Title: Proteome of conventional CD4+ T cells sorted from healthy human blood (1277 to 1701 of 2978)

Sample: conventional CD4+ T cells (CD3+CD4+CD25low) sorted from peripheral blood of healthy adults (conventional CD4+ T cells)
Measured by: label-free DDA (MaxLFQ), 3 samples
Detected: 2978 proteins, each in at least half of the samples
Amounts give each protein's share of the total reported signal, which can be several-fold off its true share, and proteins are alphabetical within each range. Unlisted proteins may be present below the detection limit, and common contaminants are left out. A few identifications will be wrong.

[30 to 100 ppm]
gene name	description
ABI1	Abl interactor 1
ACADSB	Short/branched chain specific acyl-CoA dehydrogenase, mitochondrial
ACO1	Cytoplasmic aconitate hydratase
ACOT1/ACOT2	Acyl-coenzyme A thioesterase 1
ACP1	Low molecular weight phosphotyrosine protein phosphatase
ACSF3	Malonate--CoA ligase ACSF3, mitochondrial
ADK	Adenosine kinase
ADPRS	ADP-ribosylhydrolase ARH3
ADRM1	Proteasomal ubiquitin receptor ADRM1
AFG3L2	Mitochondrial inner membrane m-AAA protease component AFG3L2
AGO1	Protein argonaute-1
AHCYL2	Adenosylhomocysteinase 3
AKAP13	A-kinase anchor protein 13
ALDH5A1	Succinate-semialdehyde dehydrogenase, mitochondrial
ALDH6A1	Methylmalonate-semialdehyde/malonate-semialdehyde dehydrogenase [acylating], mitochondrial
ANKFY1	Rabankyrin-5
ANXA4	Annexin A4
AP1B1	AP-1 complex subunit beta-1
AP1G1	AP-1 complex subunit gamma-1
AP1M1	AP-1 complex subunit mu-1
AP2M1	AP-2 complex subunit mu
AP3B1	AP-3 complex subunit beta-1
AP3D1	AP-3 complex subunit delta-1
AQR	RNA helicase aquarius
ARF5	ADP-ribosylation factor 5
ARF6	ADP-ribosylation factor 6
ARHGAP15	Rho GTPase-activating protein 15
ARID1A	AT-rich interactive domain-containing protein 1A
ASAH1	Acid ceramidase
ATAD3A	ATPase family AAA domain-containing protein 3A
ATL3	Atlastin-3
ATP2B4	Plasma membrane calcium-transporting ATPase 4
ATP5F1D	ATP synthase F(1) complex subunit delta, mitochondrial
ATP5ME	ATP synthase F(0) complex subunit e, mitochondrial
ATP5MG	ATP synthase F(0) complex subunit g, mitochondrial
ATXN2L	Ataxin-2-like protein
BAG6	Large proline-rich protein BAG6
BCAT2	Branched-chain-amino-acid aminotransferase, mitochondrial
BID	BH3-interacting domain death agonist
BLMH	Bleomycin hydrolase
BPNT1	3'(2'),5'-bisphosphate nucleotidase 1
BRIX1	Ribosome biogenesis protein BRX1 homolog
BROX	BRO1 domain-containing protein BROX
C11orf54	Ester hydrolase C11orf54
CAMK2D	Calcium/calmodulin-dependent protein kinase type II subunit delta
CAPRIN1	Caprin-1
CARHSP1	Calcium-regulated heat-stable protein 1
CBL	E3 ubiquitin-protein ligase CBL
CBX5	Chromobox protein homolog 5
CCDC12	Coiled-coil domain-containing protein 12
CD2	T-cell surface antigen CD2
CD3D	T-cell surface glycoprotein CD3 delta chain
CD3G	T-cell surface glycoprotein CD3 gamma chain
CD6	T-cell differentiation antigen CD6
CD7	T-cell antigen CD7
CDK11A/CDK11B	Cyclin-dependent kinase 11A
CDK5RAP3	CDK5 regulatory subunit-associated protein 3
CDK9	Cyclin-dependent kinase 9
CFAP20	Cilia- and flagella-associated protein 20
CGGBP1	CGG triplet repeat-binding protein 1
CHAMP1	Chromosome alignment-maintaining phosphoprotein 1
CHCHD3	MICOS complex subunit MIC19
CHERP	Calcium homeostasis endoplasmic reticulum protein
CHMP1A	Charged multivesicular body protein 1a
CHMP1B	Charged multivesicular body protein 1b
CHMP2A	Charged multivesicular body protein 2a
CHMP4A	Charged multivesicular body protein 4a
CHMP4B	Charged multivesicular body protein 4b
CIAPIN1	Anamorsin
CIRBP	Cold-inducible RNA-binding protein
CKAP5	Cytoskeleton-associated protein 5
CLINT1	Clathrin interactor 1
CLPP	ATP-dependent Clp protease proteolytic subunit, mitochondrial
CLTB	Clathrin light chain B
CLYBL	Citramalyl-CoA lyase, mitochondrial
COASY	Bifunctional coenzyme A synthase
COPE	Coatomer subunit epsilon
COPS3	COP9 signalosome complex subunit 3
COPS5	COP9 signalosome complex subunit 5
COPS7B	COP9 signalosome complex subunit 7b
COPS8	COP9 signalosome complex subunit 8
CPSF1	Cleavage and polyadenylation specificity factor subunit 1
CPSF2	Cleavage and polyadenylation specificity factor subunit 2
CPSF7	Cleavage and polyadenylation specificity factor subunit 7
CSNK2A2	Casein kinase II subunit alpha'
CSNK2B	Casein kinase II subunit beta
CSRP1	Cysteine and glycine-rich protein 1
CSTF1	Cleavage stimulation factor subunit 1
CTNNBL1	Beta-catenin-like protein 1
CTSC	Dipeptidyl peptidase 1
CUL2	Cullin-2
CUL4B	Cullin-4B
CYB5R1	NADH-cytochrome b5 reductase 1
CZIB	CXXC motif containing zinc binding protein
DARS2	Aspartate--tRNA ligase, mitochondrial
DBT	Lipoamide acyltransferase component of branched-chain alpha-keto acid dehydrogenase complex, mitochondrial
DDI2	Protein DDI1 homolog 2
DDX27	Probable ATP-dependent RNA helicase DDX27
DDX46	Probable ATP-dependent RNA helicase DDX46
DDX47	Probable ATP-dependent RNA helicase DDX47
DENND1C	DENN domain-containing protein 1C
DENND2D	DENN domain-containing protein 2D
DENR	Density-regulated protein
DFFA	DNA fragmentation factor subunit alpha
DGUOK	Deoxyguanosine kinase, mitochondrial
DIDO1	Death-inducer obliterator 1
DIS3	Exosome complex exonuclease RRP44
DNAJA2	DnaJ homolog subfamily A member 2
DNAJC13	DnaJ homolog subfamily C member 13
DNPH1	5-hydroxymethyl-dUMP N-hydrolase
DPM1	Dolichol-phosphate mannosyltransferase subunit 1
DPP7	Dipeptidyl peptidase 2
DPY30	Protein dpy-30 homolog
DRAP1	Dr1-associated corepressor
DRG1	Developmentally-regulated GTP-binding protein 1
DUT	Deoxyuridine 5'-triphosphate nucleotidohydrolase, mitochondrial
DYNC1I2	Cytoplasmic dynein 1 intermediate chain 2
ECI1	Enoyl-CoA delta isomerase 1, mitochondrial
ECI2	Enoyl-CoA delta isomerase 2
EDF1	Endothelial differentiation-related factor 1
EEA1	Early endosome antigen 1
EIF3J	Eukaryotic translation initiation factor 3 subunit J
EIF3K	Eukaryotic translation initiation factor 3 subunit K
EIF4EBP2	Eukaryotic translation initiation factor 4E-binding protein 2
EIF4G2	Eukaryotic translation initiation factor 4 gamma 2
EIF5	Eukaryotic translation initiation factor 5
ELF1	ETS-related transcription factor Elf-1
ELOB	Elongin-B
ELOC	Elongin-C
EMD	Emerin
EMG1	Ribosomal RNA small subunit methyltransferase NEP1
EML2	Echinoderm microtubule-associated protein-like 2
ERP44	Endoplasmic reticulum resident protein 44
ETF1	Eukaryotic peptide chain release factor subunit 1
FABP5	Fatty acid-binding protein 5
FADD	FAS-associated death domain protein
FDPS	Farnesyl pyrophosphate synthase
FIS1	Mitochondrial fission 1 protein
FLI1	Friend leukemia integration 1 transcription factor
FLYWCH2	FLYWCH family member 2
FOXP1	Forkhead box protein P1
FTO	Alpha-ketoglutarate-dependent dioxygenase FTO
FTSJ3	pre-rRNA 2'-O-ribose RNA methyltransferase FTSJ3
FUBP3	Far upstream element-binding protein 3
FXN	Frataxin, mitochondrial
FYN	Tyrosine-protein kinase Fyn
GABPA	GA-binding protein alpha chain
GAK	Cyclin-G-associated kinase
GALT	Galactose-1-phosphate uridylyltransferase
GAR1	H/ACA ribonucleoprotein complex subunit 1
GATAD2A	Transcriptional repressor p66-alpha
GBP5	Guanylate-binding protein 5
GFPT1	Glutamine--fructose-6-phosphate aminotransferase [isomerizing] 1
GFUS	GDP-L-fucose synthase
GIMAP5	GTPase IMAP family member 5
GIT1	ARF GTPase-activating protein GIT1
GIT2	ARF GTPase-activating protein GIT2
GLG1	Golgi apparatus protein 1
GLIPR2	Golgi-associated plant pathogenesis-related protein 1
GLRX3	Glutaredoxin-3
GNAI3	Guanine nucleotide-binding protein G(i) subunit alpha-3
GNL1	Guanine nucleotide-binding protein-like 1
GPD2	Glycerol-3-phosphate dehydrogenase, mitochondrial
GPS1	COP9 signalosome complex subunit 1
GPSM3	G-protein-signaling modulator 3
GRAP	GRB2-related adapter protein
GRK6	G protein-coupled receptor kinase 6
GSDMD	Gasdermin-D
GSTM3	Glutathione S-transferase Mu 3
HACD3	Very-long-chain (3R)-3-hydroxyacyl-CoA dehydratase 3
HAGH	Hydroxyacylglutathione hydrolase, mitochondrial
HDAC2	Histone deacetylase 2
HDDC2	5'-deoxynucleotidase HDDC2
HDGFL2	Hepatoma-derived growth factor-related protein 2
HDHD3	Haloacid dehalogenase-like hydrolase domain-containing protein 3
HDHD5	Haloacid dehalogenase-like hydrolase domain-containing 5
HDLBP	Vigilin
HEXB	Beta-hexosaminidase subunit beta
HLA-E	HLA class I histocompatibility antigen, alpha chain E
HLA-F	HLA class I histocompatibility antigen, alpha chain F
HSD17B12	Very-long-chain 3-oxoacyl-CoA reductase
HSDL2	Hydroxysteroid dehydrogenase-like protein 2
IGHG1/IGHG3	Immunoglobulin heavy constant gamma 1
INF2	Inverted formin-2
INPP4A	Inositol polyphosphate-4-phosphatase type I A
IPO4	Importin-4
IPO7	Importin-7
ISG20	Interferon-stimulated gene 20 kDa protein
ISOC1	Isochorismatase domain-containing protein 1
ISOC2	Isochorismatase domain-containing protein 2
ITGB1	Integrin beta-1
ITPA	Inosine triphosphate pyrophosphatase
IVD	Isovaleryl-CoA dehydrogenase, mitochondrial
KGD4	Alpha-ketoglutarate dehydrogenase component 4
KRAS/HRAS	GTPase KRas
KRI1	Protein KRI1 homolog
LAMTOR1	Ragulator complex protein LAMTOR1
LEF1	Lymphoid enhancer-binding factor 1
LEMD2	LEM domain-containing protein 2
LETM1	Mitochondrial proton/calcium exchanger protein
LIG3	DNA ligase 3
LIMA1	LIM domain and actin-binding protein 1
LIME1	Lck-interacting transmembrane adapter 1
LMAN1	Protein ERGIC-53
LRBA	Lipopolysaccharide-responsive and beige-like anchor protein
LSM14A	Protein LSM14 homolog A
LZIC	Protein LZIC
MAP2K1	Dual specificity mitogen-activated protein kinase kinase 1
MAP2K3	Dual specificity mitogen-activated protein kinase kinase 3
MAT2A	S-adenosylmethionine synthase isoform type-2
MAT2B	Methionine adenosyltransferase 2 subunit beta
MAX	Protein max
MCM3	DNA replication licensing factor MCM3
METAP1	Methionine aminopeptidase 1
MGMT	Methylated-DNA--protein-cysteine methyltransferase
MICAL1	[F-actin]-monooxygenase MICAL1
MMUT	Methylmalonyl-CoA mutase, mitochondrial
MOB3A	MOB kinase activator 3A
MSH2	DNA mismatch repair protein Msh2
MYCBP	c-Myc-binding protein
MYG1	MYG1 exonuclease
NAA10	N-alpha-acetyltransferase 10
NAAA	N-acylethanolamine-hydrolyzing acid amidase
NAMPT	Nicotinamide phosphoribosyltransferase
NANS	N-acetylneuraminate-9-phosphate synthase
NAPRT	Nicotinate phosphoribosyltransferase
NBEAL2	Neurobeachin-like protein 2
NCBP1	Nuclear cap-binding protein subunit 1
NDRG3	Protein NDRG3
NDUFA8	NADH dehydrogenase [ubiquinone] 1 alpha subcomplex subunit 8
NDUFAB1	Acyl carrier protein, mitochondrial
NDUFB10	NADH dehydrogenase [ubiquinone] 1 beta subcomplex subunit 10
NDUFS6	NADH dehydrogenase [ubiquinone] iron-sulfur protein 6, mitochondrial
NDUFS7	NADH dehydrogenase [ubiquinone] iron-sulfur protein 7, mitochondrial
NDUFS8	NADH dehydrogenase [ubiquinone] iron-sulfur protein 8, mitochondrial
NDUFV2	NADH dehydrogenase [ubiquinone] flavoprotein 2, mitochondrial
NFATC2	Nuclear factor of activated T-cells, cytoplasmic 2
NHP2	H/ACA ribonucleoprotein complex subunit 2
NIBAN1	Protein Niban 1
NIPSNAP2	Protein NipSnap homolog 2
NMT2	Glycylpeptide N-tetradecanoyltransferase 2
NOL6	Nucleolar protein 6
NOP10	H/ACA ribonucleoprotein complex subunit 3
NPLOC4	Nuclear protein localization protein 4 homolog
NTPCR	Cancer-related nucleoside-triphosphatase
NUBP2	Cytosolic Fe-S cluster assembly factor NUBP2
NUCB1	Nucleobindin-1
NUDT16L1	Tudor-interacting repair regulator protein
NUP107	Nuclear pore complex protein Nup107
NUP133	Nuclear pore complex protein Nup133
NUP160	Nuclear pore complex protein Nup160
NUP54	Nucleoporin p54
NUP98	Nuclear pore complex protein Nup98-Nup96
NXF1	Nuclear RNA export factor 1
OAS2	2'-5'-oligoadenylate synthase 2
OAS3	2'-5'-oligoadenylate synthase 3
OCIAD2	OCIA domain-containing protein 2
OGA	Protein O-GlcNAcase
OGFR	Opioid growth factor receptor
OGT	UDP-N-acetylglucosamine--peptide N-acetylglucosaminyltransferase 110 kDa subunit
OSBP	Oxysterol-binding protein 1
OSGEP	tRNA N6-adenosine threonylcarbamoyltransferase
OXSR1	Serine/threonine-protein kinase OSR1
PAFAH1B3	Platelet-activating factor acetylhydrolase IB subunit alpha1
PAX9/PAX1	Paired box protein Pax-9
PCNP	PEST proteolytic signal-containing nuclear protein
PDLIM2	PDZ and LIM domain protein 2
PDP1	[Pyruvate dehydrogenase [acetyl-transferring]]-phosphatase 1, mitochondrial
PELP1	Proline-, glutamic acid- and leucine-rich protein 1
PFAS	Phosphoribosylformylglycinamidine synthase
PFDN1	Prefoldin subunit 1
PFDN2	Prefoldin subunit 2
PFDN5	Prefoldin subunit 5
PGM2L1	Glucose 1,6-bisphosphate synthase
PGRMC2	Membrane-associated progesterone receptor component 2
PIN1	Peptidyl-prolyl cis-trans isomerase NIMA-interacting 1
PLAA	Phospholipase A-2-activating protein
PLCG1	1-phosphatidylinositol 4,5-bisphosphate phosphodiesterase gamma-1
PLEK	Pleckstrin
PLRG1	Pleiotropic regulator 1
PNN	Pinin
POLR2C	DNA-directed RNA polymerase II subunit RPB3
POLR2E	DNA-directed RNA polymerases I, II, and III subunit RPABC1
POSTN	Periostin
PPIH	Peptidyl-prolyl cis-trans isomerase H
PPIL1	Peptidyl-prolyl cis-trans isomerase-like 1
PPIL3	Peptidyl-prolyl cis-trans isomerase-like 3
PPM1B	Protein phosphatase 1B
PPM1F	Protein phosphatase 1F
PPP1CB	Serine/threonine-protein phosphatase PP1-beta catalytic subunit
PPP1R2	Protein phosphatase inhibitor 2
PPP1R8	Nuclear inhibitor of protein phosphatase 1
PPP2R2A	Serine/threonine-protein phosphatase 2A 55 kDa regulatory subunit B alpha isoform
PPP2R5C	Serine/threonine-protein phosphatase 2A 56 kDa regulatory subunit gamma isoform
PPP2R5D	Serine/threonine-protein phosphatase 2A 56 kDa regulatory subunit delta isoform
PPP3CA	Protein phosphatase 3 catalytic subunit alpha
PPWD1	Peptidylprolyl isomerase domain and WD repeat-containing protein 1
PQBP1	Polyglutamine-binding protein 1
PRKACA	cAMP-dependent protein kinase catalytic subunit alpha
PRKCA	Protein kinase C alpha type
PRKD2	Serine/threonine-protein kinase D2
PRKRA	Interferon-inducible double-stranded RNA-dependent protein kinase activator A
PRMT1	Protein arginine N-methyltransferase 1
PRMT5	Protein arginine N-methyltransferase 5
PRPF3	U4/U6 small nuclear ribonucleoprotein Prp3
PRPS2	Ribose-phosphate pyrophosphokinase 2
PRRC2C	Protein PRRC2C
PSMD8	26S proteasome non-ATPase regulatory subunit 8
PTER	N-acetyltaurine hydrolase
PTGES2	Prostaglandin E synthase 2
PTPN1	Tyrosine-protein phosphatase non-receptor type 1
PTPN7	Tyrosine-protein phosphatase non-receptor type 7
PUS1	Pseudouridylate synthase 1 homolog
PYGO2	Pygopus homolog 2
RAB10	Ras-related protein Rab-10
RAB5B	Ras-related protein Rab-5B
RAB8B	Ras-related protein Rab-8B
RAD23A	UV excision repair protein RAD23 homolog A
RAP1A	Ras-related protein Rap-1A
RAP1GDS1	Rap1 GTPase-GDP dissociation stimulator 1
RASA2	Ras GTPase-activating protein 2
RASA3	Ras GTPase-activating protein 3
RBM10	RNA-binding protein 10
RBM17	Splicing factor 45
RBX1	E3 ubiquitin-protein ligase RBX1
RELA	Transcription factor p65
RFTN1	Raftlin
RGS14	Regulator of G-protein signaling 14
RGS19	Regulator of G-protein signaling 19
RIGI	Antiviral innate immune response receptor RIG-I
RNASEH2A	Ribonuclease H2 subunit A
RNASEH2C	Ribonuclease H2 subunit C
RPRD2	Regulation of nuclear pre-mRNA domain-containing protein 2
RPS6KA5	Ribosomal protein S6 kinase alpha-5
RRP1B	Ribosomal RNA processing protein 1 homolog B
RSU1	Ras suppressor protein 1
RTN4	Reticulon-4
SACM1L	Phosphatidylinositol-3-phosphatase SAC1
SAFB2	Scaffold attachment factor B2
SAMD9	Sterile alpha motif domain-containing protein 9
SBDS	Ribosome maturation protein SBDS
SCAF4	SR-related and CTD-associated factor 4
SDCBP	Syntenin-1
SEC11A	Signal peptidase complex catalytic subunit SEC11A
SEC16A	Protein transport protein Sec16A
SEC23A	Protein transport protein Sec23A
SEC61B	Protein transport protein Sec61 subunit beta
SF3B5	Splicing factor 3B subunit 5
SFXN3	Sideroflexin-3
SGSH	N-sulphoglucosamine sulphohydrolase
SH3GLB1	Endophilin-B1
SIPA1	Signal-induced proliferation-associated protein 1
SIT1	Signaling threshold-regulating transmembrane adapter 1
SKIC2	Superkiller complex protein 2
SKIC8	Superkiller complex protein 8
SKP1	S-phase kinase-associated protein 1
SLIRP	SRA stem-loop-interacting RNA-binding protein, mitochondrial
SMAP2	Stromal membrane-associated protein 2
SMARCD2	SWI/SNF-related matrix-associated actin-dependent regulator of chromatin subfamily D member 2
SMARCE1	SWI/SNF-related matrix-associated actin-dependent regulator of chromatin subfamily E member 1
SMNDC1	Survival of motor neuron-related-splicing factor 30
SNRPC	U1 small nuclear ribonucleoprotein C
SNRPF	Small nuclear ribonucleoprotein F
SNX1	Sorting nexin-1
SON	Protein SON
SP100	Nuclear autoantigen Sp-100
SPCS1	Signal peptidase complex subunit 1
SPCS2	Signal peptidase complex subunit 2
SRM	Spermidine synthase
SRPRB	Signal recognition particle receptor subunit beta
SRRM1	Serine/arginine repetitive matrix protein 1
SRSF11	Serine/arginine-rich splicing factor 11
SRSF5	Serine/arginine-rich splicing factor 5
SRSF9	Serine/arginine-rich splicing factor 9
SSR4	Translocon-associated protein subunit delta
STAM	Signal transducing adapter molecule 1
STXBP2	Syntaxin-binding protein 2
SUGT1	Protein SGT1 homolog
SUMF2	Inactive C-alpha-formylglycine-generating enzyme 2
SUMO1	Small ubiquitin-related modifier 1
SUPT6H	Transcription elongation factor SPT6
SURF4	Surfeit locus protein 4
TACC3	Transforming acidic coiled-coil-containing protein 3
TAOK3	Serine/threonine-protein kinase TAO3
TERF2	Telomeric repeat-binding factor 2
THOC6	THO complex subunit 6
THOP1	Thimet oligopeptidase
TIAL1	Nucleolysin TIAR
TIMM10	Mitochondrial import inner membrane translocase subunit Tim10
TIMM9	Mitochondrial import inner membrane translocase subunit Tim9
TMED2	Transmembrane emp24 domain-containing protein 2
TMX4	Thioredoxin-related transmembrane protein 4
TOM1	Target of Myb1 membrane trafficking protein
TOMM40	Mitochondrial import receptor subunit TOM40 homolog
TP53RK	EKC/KEOPS complex subunit TP53RK
TRAP1	Heat shock protein 75 kDa, mitochondrial
TRIM25	E3 ubiquitin/ISG15 ligase TRIM25
TRIP12	E3 ubiquitin-protein ligase TRIP12
TRIR	Telomerase RNA component interacting RNase
TSC22D4	TSC22 domain family protein 4
TSFM	Elongation factor Ts, mitochondrial
TXNDC17	Thioredoxin domain-containing protein 17
TYMP	Thymidine phosphorylase
UBA3	NEDD8-activating enzyme E1 catalytic subunit
UBE2D3	Ubiquitin-conjugating enzyme E2 D3
UBE2L6	Ubiquitin/ISG15-conjugating enzyme E2 L6
UBE2M	NEDD8-conjugating enzyme Ubc12
UCHL3	Ubiquitin carboxyl-terminal hydrolase isozyme L3
UTP14A	U3 small nucleolar RNA-associated protein 14 homolog A
VAMP2	Vesicle-associated membrane protein 2
VAMP8	Vesicle-associated membrane protein 8
VAT1	Synaptic vesicle membrane protein VAT-1 homolog
VBP1	Prefoldin subunit 3
VPS4A	Vacuolar protein sorting-associated protein 4A
VRK1	Serine/threonine-protein kinase VRK1
WBP11	WW domain-binding protein 11
WDR37	WD repeat-containing protein 37
WDR44	WD repeat-containing protein 44
WDR5	WD repeat-containing protein 5
WDR82	WD repeat-containing protein 82
XAB2	Pre-mRNA-splicing factor SYF1
XPNPEP1	Xaa-Pro aminopeptidase 1
XPO7	Exportin-7
ZC3H11A	Zinc finger CCCH domain-containing protein 11A
ZC3H15	Zinc finger CCCH domain-containing protein 15